Title: Proteins in the concentrated culture supernatant of Streptococcus oralis ATCC 9811

Streptococcus oralis, an early colonizer of dental and mucosal biofilms, was grown overnight in brain heart infusion broth. The cell-free culture medium was collected, concentrated and exchanged into PBS, then digested with trypsin for identification of secreted and released bacterial proteins. The sample was part of an effort to locate a mucin-degrading serine protease (MdpS) among cellular, surface and extracellular fractions.

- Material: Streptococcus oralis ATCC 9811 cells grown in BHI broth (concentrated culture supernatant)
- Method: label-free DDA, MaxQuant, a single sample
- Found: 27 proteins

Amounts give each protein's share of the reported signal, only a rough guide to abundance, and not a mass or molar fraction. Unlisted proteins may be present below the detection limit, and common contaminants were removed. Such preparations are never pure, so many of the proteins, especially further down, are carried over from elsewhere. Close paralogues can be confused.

rank,gene,accession,protein,abundance (ppm)
1,HMPREF1125_0098,J4TFF0,LysM domain protein,140000
2,HMPREF1125_2026,J4UE81,Putative cross-wall-targeting lipoprotein signal,63000
3,HMPREF1125_1131,J5GPC0,CHAP domain protein,43000
4,HMPREF1125_1485,J4TH84,Putative major cell-binding factor,31000
5,HMPREF1125_1156,J5GLY1,LysM domain protein,19000
6,HMPREF1125_0834,J4UDR0,PF06207 family protein,14000
7,HMPREF1125_1806,J4UF95,PF14262 domain protein,13000
8,htrA,J5GWA9,Serine protease do-like HtrA,11000
9,HMPREF1125_0621,J5GRX0,Basic membrane protein,11000
10,HMPREF1125_0696,J5GL08,Tex-like protein N-terminal domain protein,7100
11,prsA,J4K8K7,Foldase protein PrsA,6400
12,HMPREF1125_1962,J4K7C5,"5-nucleotidase, lipoprotein e(P4) family",2600
13,HMPREF1125_0709,J4TEJ4,"ABC transporter, permease protein",1700
14,acpP,J4THL0,Acyl carrier protein,1400
15,HMPREF1125_1095,J5GPD2,Beta-lactamase enzyme family protein,910
16,rpmA,J5GLR8,50S ribosomal protein L27,830
17,HMPREF1125_0592,J5GR03,Peptidyl-prolyl cis-trans isomerase,780
18,psaA,J4K9F2,Manganese ABC transporter substrate-binding lipoprotein,720
19,HMPREF1125_0143,J4TCC8,Host cell surface-exposed lipoprotein,710
20,mdxE,J4K987,Maltodextrin-binding protein,520
21,HMPREF1125_1430,J4THK3,Peptidase inhibitor I9,380
22,HMPREF1125_0326,J5GSF7,"Oligopeptide ABC transporter, oligopeptide-binding protein",380
23,HMPREF1125_0476,J4UD89,NOL1/NOP2/sun family protein,240
24,HMPREF1125_1469,J4UFT4,PF06998 family protein,180
25,HMPREF1125_1150,J4UB08,Acyltransferase,180
26,HMPREF1125_0362,J4TF63,Cell shape-determining protein,160
27,HMPREF1125_1192,J4UFD8,ABC transporter transmembrane region,62

Most proteins detected are typical of a Gram-positive secretome or cell envelope: LysM- and CHAP-domain cell-wall hydrolases, a cross-wall-targeting lipoprotein, the foldase PrsA, the surface protease HtrA and the manganese-binding lipoprotein PsaA. A few cytoplasmic proteins such as acyl carrier protein and ribosomal protein L27 likely come from cell lysis during culture. Few proteins were identified in this fraction, so low-abundance secreted proteins may be missed.